Title: Proteome of adjacent non-tumor breast tissue from patients with triple-negative breast cancer [1-243 of 7306]

Breast tissue next to the tumor was taken during surgery for triple-negative breast cancer, a subtype that lacks estrogen receptor, progesterone receptor and HER2. Pathology confirmed it as non-tumor. Whole tissue was lysed, digested with trypsin and measured by label-free data-independent acquisition mass spectrometry.

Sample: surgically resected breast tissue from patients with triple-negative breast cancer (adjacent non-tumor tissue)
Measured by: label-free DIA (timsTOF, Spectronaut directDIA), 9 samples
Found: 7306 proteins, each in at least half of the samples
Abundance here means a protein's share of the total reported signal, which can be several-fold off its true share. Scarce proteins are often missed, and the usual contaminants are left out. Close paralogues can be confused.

id	accession	protein	share (ppm)
HBB	P68871	Hemoglobin subunit beta	28000
F6KPG5	F6KPG5	Albumin	25000
P0DOX5	P0DOX5	Immunoglobulin gamma-1 heavy chain	24000
DCN	P07585	Decorin	20000
IGHG2	P01859	Immunoglobulin heavy constant gamma 2	17000
ACTG1	I3L4N8	Actin gamma 1	15000
OGN	P20774	Mimecan	14000
LUM	P51884	Lumican	13000
COL6A3	P12111	Collagen alpha-3(VI) chain	12000
Q0KKI6	Q0KKI6	Immunoblobulin light chain	11000
H2AC4/H2AC25/H2AC6	P04908	Histone H2A type 1-B/E	10000
COL6A2	P12110	Collagen alpha-2(VI) chain	10000
HPX	P02790	Hemopexin	10000
APOA1	P02647	Apolipoprotein A-I	9500
TF	P02787	Serotransferrin	9400
VIM	P08670	Vimentin	9300
IGL@	Q8N5F4	IGL@ protein	8700
ORM1	P02763	Alpha-1-acid glycoprotein 1	7200
COL6A1	P12109	Collagen alpha-1(VI) chain	7200
HP	P00738	Haptoglobin	6800
H2BC12/H2BC12L/H2BC5/…	O60814	Histone H2B type 1-K	6800
FABP4	P15090	Fatty acid-binding protein, adipocyte	6200
H4C1	P62805	Histone H4	6200
PPIA	P62937	Peptidyl-prolyl cis-trans isomerase A	5900
CA1	P00915	Carbonic anhydrase 1	5600
ANXA5	P08758	Annexin A5	5400
C3	P01024	Complement C3	4900
AOC3	Q16853	Amine oxidase [copper-containing] 3	4800
LGALS1	P09382	Galectin-1	4400
COL1A2	P08123	Collagen alpha-2(I) chain	4300
FGB	P02675	Fibrinogen beta chain	4300
TUBA1C	F5H5D3	Tubulin alpha chain	4300
ANXA2	P07355	Annexin A2	4100
H3-3A	P84243	Histone H3.3	4100
HBD	P02042	Hemoglobin subunit delta	3900
A2M	P01023	Alpha-2-macroglobulin	3900
COL1A1	P02452	Collagen alpha-1(I) chain	3600
GAPDH	P04406	Glyceraldehyde-3-phosphate dehydrogenase	3500
PRELP	P51888	Prolargin	3400
ACTA2	P62736	Actin, aortic smooth muscle	3400
A6NLG9	A6NLG9	Biglycan	3400
YWHAE	P62258	14-3-3 protein epsilon	3400
LMNA	P02545	Prelamin-A/C	3300
ANXA1	P04083	Annexin A1	3300
PRDX2	P32119	Peroxiredoxin-2	3300
COL14A1	Q05707	Collagen alpha-1(XIV) chain	3200
CP	A5PL27	Ceruloplasmin	3100
A0A5C2GNZ0	A0A5C2GNZ0	IG c878_light_IGKV1-5_IGKJ2	3100
S100A6	P06703	Protein S100-A6	2900
ATP5F1B	P06576	ATP synthase F(1) complex subunit beta, mitochondrial	2900
FGG	P02679	Fibrinogen gamma chain	2900
A0A4P8J6L9	A0A4P8J6L9	IgK_IGKV4-1	2900
PRDX6	P30041	Peroxiredoxin-6	2900
KRT8	P05787	Keratin, type II cytoskeletal 8	2900
VTN	P04004	Vitronectin	2800
IGHM	P01871	Immunoglobulin heavy constant mu	2800
TUBB	P07437	Tubulin beta chain	2800
AZGP1	P25311	Zinc-alpha-2-glycoprotein	2600
ENO1	P06733	Alpha-enolase	2600
SERPINA3	P01011	Alpha-1-antichymotrypsin	2500
B4DE59	B4DE59	cDNA FLJ60424, highly similar to Junction plakoglobin	2500
TPM1	A0AAQ5BH85	Tropomyosin 1	2400
TPM4	A0A2R8YHD2	Tropomyosin 4	2400
PRDX1	Q06830	Peroxiredoxin-1	2400
TAGLN	Q01995	Transgelin	2100
MYL6	P60660	Myosin light polypeptide 6	2100
SELENBP1	Q13228	Methanethiol oxidase	2100
PFN1	P07737	Profilin-1	2000
DKFZp781M0386	Q5CZ94	Uncharacterized protein DKFZp781M0386	2000
B4DPP8	B4DPP8	cDNA FLJ53075, highly similar to Kininogen-1	2000
ANXA6	A0A0S2Z377	Annexin	2000
ATP5F1A	P25705	ATP synthase F(1) complex subunit alpha, mitochondrial	1900
HSPB1	P04792	Heat shock protein beta-1	1900
LDHA	P00338	L-lactate dehydrogenase A chain	1900
TUBA4A	P68366	Tubulin alpha-4A chain	1900
HSPA8	P11142	Heat shock cognate 71 kDa protein	1900
ACTN1	A0A804HII9	Actinin alpha 1	1900
MYH9	P35579	Myosin-9	1800
YWHAZ	P63104	14-3-3 protein zeta/delta	1800
SERPING1	P05155	Plasma protease C1 inhibitor	1800
AHNAK	Q09666	Neuroblast differentiation-associated protein AHNAK	1800
CALM1/CALM2/CALM3	P0DP23	Calmodulin-1	1800
AHSG	P02765	Alpha-2-HS-glycoprotein	1700
H1-4	P10412	Histone H1.4	1700
FGA	P02671	Fibrinogen alpha chain	1700
C4A	P0C0L4	Complement C4-A	1700
JCHAIN	P01591	Immunoglobulin J chain	1700
HSP90B1	P14625	Endoplasmin	1700
A1BG	P04217	Alpha-1B-glycoprotein	1700
DPT	Q07507	Dermatopontin	1700
PEBP1	P30086	Phosphatidylethanolamine-binding protein 1	1600
SERPINC1	P01008	Antithrombin-III	1600
APCS	P02743	Serum amyloid P-component	1600
FLNA	P21333	Filamin-A	1600
HSPA1A/HSPA1B	P0DMV8	Heat shock 70 kDa protein 1A	1600
ADH1B	P00325	All-trans-retinol dehydrogenase [NAD(+)] ADH1B	1600
SOD3	P08294	Extracellular superoxide dismutase [Cu-Zn]	1600
PDIA3	P30101	Protein disulfide-isomerase A3	1600
P0DOX2	P0DOX2	Immunoglobulin alpha-2 heavy chain	1500
LDHB	P07195	L-lactate dehydrogenase B chain	1500
MYH11	P35749	Myosin-11	1500
KRT7	P08729	Keratin, type II cytoskeletal 7	1500
PKM	A0A8V8TNX9	Pyruvate kinase	1400
ASPN	Q9BXN1	Asporin	1400
GSTP1	P09211	Glutathione S-transferase P	1400
HSPA5	P11021	Endoplasmic reticulum chaperone BiP	1400
AMBP	P02760	Protein AMBP	1400
EEF1A1	P68104	Elongation factor 1-alpha 1	1400
TAGLN2	P37802	Transgelin-2	1400
MDH1	P40925	Malate dehydrogenase, cytoplasmic	1400
S100A4	P26447	Protein S100-A4	1400
GSN	P06396	Gelsolin	1400
TPI1	P60174	Triosephosphate isomerase	1300
B2R8I2	B2R8I2	Histidine-rich glycoprotein	1300
SLC4A1	P02730	Band 3 anion transport protein	1300
MIF	P14174	Macrophage migration inhibitory factor	1300
CFL1	P23528	Cofilin-1	1300
CAVIN1	Q6NZI2	Caveolae-associated protein 1	1300
HNRNPA2B1	P22626	Heterogeneous nuclear ribonucleoproteins A2/B1	1300
APOD	P05090	Apolipoprotein D	1300
A0A5C2GPS6	A0A5C2GPS6	IG c873_heavy_IGHV3-23_IGHD5-24_IGHJ4	1300
MYL9	P24844	Myosin regulatory light polypeptide 9	1200
VCL	P18206	Vinculin	1200
SUN1	A0A146IHP0	SUN domain-containing protein 1	1200
RAB1B	Q9H0U4	Ras-related protein Rab-1B	1200
CRYAB	P02511	Alpha-crystallin B chain	1200
BLVRB	P30043	Flavin reductase (NADPH)	1200
ALDH1A1	P00352	Aldehyde dehydrogenase 1A1	1200
B2R941	B2R941	cDNA, FLJ94198, highly similar to Homo sapiens carboxypeptidase A3 (mast cell) (CPA3), mRNA	1200
PRDX3	P30048	Thioredoxin-dependent peroxide reductase, mitochondrial	1200
LAMC1	P11047	Laminin subunit gamma-1	1200
A0A7S5BXZ0	A0A7S5BXZ0	IGH c261_heavy_IGHV3-23_IGHD2-15_IGHJ4	1200
A0A5C2GTT7	A0A5C2GTT7	IG c925_light_IGKV4-1_IGKJ2	1200
ORM2	P19652	Alpha-1-acid glycoprotein 2	1200
GPD1	P21695	Glycerol-3-phosphate dehydrogenase [NAD(+)], cytoplasmic	1200
GC	P02774	Vitamin D-binding protein	1100
HSP90AB1	P08238	Heat shock protein HSP 90-beta	1100
AGT	P01019	Angiotensinogen	1100
CTSD	P07339	Cathepsin D	1100
PARK7	Q99497	Parkinson disease protein 7	1100
B4E1Z4	B4E1Z4	Complement C2	1100
P4HB	P07237	Protein disulfide-isomerase	1100
A0A5C2FZL1	A0A5C2FZL1	IGL c697_light_IGKV3-20_IGKJ2	1100
S100A10	P60903	Protein S100-A10	1100
APOB	A0AAG2UUW0	Apolipoprotein B-100	1100
A0A8Q3SIA1	A0A8Q3SIA1	Complement factor H	1100
FBN1	P35555	Fibrillin-1	1100
SPTAN1	A0A0D9SGF6	Spectrin alpha chain, non-erythrocytic 1	1100
EHD2	Q9NZN4	EH domain-containing protein 2	1100
A0A5C2GKI7	A0A5C2GKI7	IG c842_light_IGKV1-5_IGKJ3	1100
A0A5C2G1P1	A0A5C2G1P1	IGL c1387_light_IGKV4-1_IGKJ4	1100
CALR	P27797	Calreticulin	1000
ITIH2	P19823	Inter-alpha-trypsin inhibitor heavy chain H2	1000
ALDH2	P05091	Aldehyde dehydrogenase, mitochondrial	1000
Q5EBM2	Q5EBM2	Ig-like domain-containing protein	1000
VAT1	Q99536	Synaptic vesicle membrane protein VAT-1 homolog	1000
RPS27A	P62979	Ubiquitin-ribosomal protein eS31 fusion protein	990
PGK1	P00558	Phosphoglycerate kinase 1	990
APOA2	P02652	Apolipoprotein A-II	990
HSPE1	P61604	10 kDa heat shock protein, mitochondrial	980
ARF1	A0A8V8TNZ5	ADP-ribosylation factor	970
A0A5C2GPF3	A0A5C2GPF3	IG c1230_light_IGKV1-6_IGKJ1	970
HSPG2	P98160	Basement membrane-specific heparan sulfate proteoglycan core protein	960
APOA4	P06727	Apolipoprotein A-IV	950
ALDOA	P04075	Fructose-bisphosphate aldolase A	950
MDH2	P40926	Malate dehydrogenase, mitochondrial	950
PLG	P00747	Plasminogen	940
YWHAG	P61981	14-3-3 protein gamma	940
FN1	P02751	Fibronectin	930
B2R6V9	B2R6V9	Coagulation factor XIII A chain	930
PLS3	P13797	Plastin-3	920
B4E1B2	B4E1B2	Serotransferrin	920
LAMB2	P55268	Laminin subunit beta-2	920
POSTN	Q15063	Periostin	900
Q53G92	Q53G92	Tubulin beta chain	880
IGHG4	P01861	Immunoglobulin heavy constant gamma 4	880
TGFBI	Q15582	Transforming growth factor-beta-induced protein ig-h3	880
DPYSL2	A0A1C7CYX9	Dihydropyrimidinase-related protein 2	860
PPIB	P23284	Peptidyl-prolyl cis-trans isomerase B	860
TTR	P02766	Transthyretin	850
Q86TY5	Q86TY5	Galectin	850
A0A5C2G844	A0A5C2G844	IGL c3937_light_IGKV1D-13_IGKJ4	850
HNRNPA1	P09651	Heterogeneous nuclear ribonucleoprotein A1	850
A0A5C2GEX4	A0A5C2GEX4	IG c879_heavy_IGHV3-49_IGHD5-24_IGHJ6	850
A0A5C2G1N1	A0A5C2G1N1	IGL c2366_light_IGKV3-20_IGKJ1	840
TXN	P10599	Thioredoxin	840
CA2	P00918	Carbonic anhydrase 2	840
A0A5C2GE53	A0A5C2GE53	IGH + IGL c327_heavy_IGHV3-21_IGHD6-6_IGHJ2	820
ACTN4	O43707	Alpha-actinin-4	820
B2R5H0	B2R5H0	Protein S100	820
A0A5C2GES2	A0A5C2GES2	IGH c541_heavy__IGHV3-21_IGHD2-8_IGHJ4	820
B4DJ43	B4DJ43	cDNA FLJ53341, highly similar to Tubulin beta-4 chain	810
CLTC	Q00610	Clathrin heavy chain 1	810
ITIH4	B2RMS9	Inter-alpha (Globulin) inhibitor H4 (Plasma Kallikrein-sensitive glycoprotein)	810
TKT	P29401	Transketolase	800
PLIN1	O60240	Perilipin-1	800
B7Z539	B7Z539	cDNA FLJ56954, highly similar to Inter-alpha-trypsin inhibitor heavy chain H1	800
Q6ZW64	Q6ZW64	cDNA FLJ41552 fis, clone COLON2004478, highly similar to Protein Tro alpha1 H,myeloma	780
A0A5C2G9C6	A0A5C2G9C6	IGH + IGL c430_heavy_IGHV3-74_IGHD3-22_IGHJ4	780
CYB5R3	P00387	NADH-cytochrome b5 reductase 3	780
A0A1W6AYU6	A0A1W6AYU6	Glucose-6-phosphate isomerase	770
RPSA	P08865	Small ribosomal subunit protein uS2	770
SOD2	P04179	Superoxide dismutase [Mn], mitochondrial	760
APOH	P02749	Beta-2-glycoprotein 1	760
CD36	P16671	Platelet glycoprotein 4	750
RNH1	P13489	Ribonuclease inhibitor	750
SPTBN1	Q01082	Spectrin beta chain, non-erythrocytic 1	750
LAMA4	Q5D044	Laminin subunit alpha-4	740
A0A5C2FVG6	A0A5C2FVG6	IGL c899_light_IGKV3-15_IGKJ1	740
PDIA6	Q15084	Protein disulfide-isomerase A6	740
FABP5	Q01469	Fatty acid-binding protein 5	740
RTN4	Q9NQC3	Reticulon-4	730
TPM2	A7XZE4	Beta tropomyosin isoform	730
CSTB	P04080	Cystatin-B	730
APOE	P02649	Apolipoprotein E	730
EZR	P15311	Ezrin	720
PRDX5	P30044	Peroxiredoxin-5, mitochondrial	710
RPLP2	P05387	Large ribosomal subunit protein P2	710
VCP	P55072	Transitional endoplasmic reticulum ATPase	710
AFM	P43652	Afamin	700
TXNDC5	Q8NBS9	Thioredoxin domain-containing protein 5	700
ANXA4	P09525	Annexin A4	700
TPM3	A0A0S2Z4G4	Tropomyosin 3 isoform 1	700
MYL12B/MYL12A	O14950	Myosin regulatory light chain 12B	700
CAP1	D3DPU2	Adenylyl cyclase-associated protein	700
PSME1	Q06323	Proteasome activator complex subunit 1	690
NID1	P14543	Nidogen-1	680
SLC25A4	P12235	ADP/ATP translocase 1	680
LGALS3BP	Q08380	Galectin-3-binding protein	670
ALDH9A1	P49189	4-trimethylaminobutyraldehyde dehydrogenase	660
A0A5C2G8N5	A0A5C2G8N5	IGL c390_light_IGKV1-5_IGKJ2	660
MCAM	P43121	Cell surface glycoprotein MUC18	660
A0A7S5C336	A0A7S5C336	IGH c2465_heavy_IGHV3-7_IGHD1-26_IGHJ6	660
A0A384MR03	A0A384MR03	Fibronectin	660
RAP1B	P61224	Ras-related protein Rap-1b	650
HSPB6	O14558	Heat shock protein beta-6	650
TLN1	Q9Y490	Talin-1	640
HSPD1	P10809	60 kDa heat shock protein, mitochondrial	640
TUBB2B	Q9BVA1	Tubulin beta-2B chain	640
KRT18	P05783	Keratin, type I cytoskeletal 18	630
A0A1U9X8Y4	A0A1U9X8Y4	Chloride intracellular channel protein	620
ACSL1	P33121	Long-chain-fatty-acid--CoA ligase 1	620
TUBB6	Q9BUF5	Tubulin beta-6 chain	620

The most abundant proteins come from blood and plasma (hemoglobin, albumin, immunoglobulins, hemopexin, transferrin) and from connective tissue (decorin, lumican, mimecan, type VI collagens). Adipocyte markers such as FABP4 and AOC3 are also prominent, which fits the fatty, fibrous stroma of the normal breast. Because surgical tissue retains blood, plasma proteins make up much of the top of the list.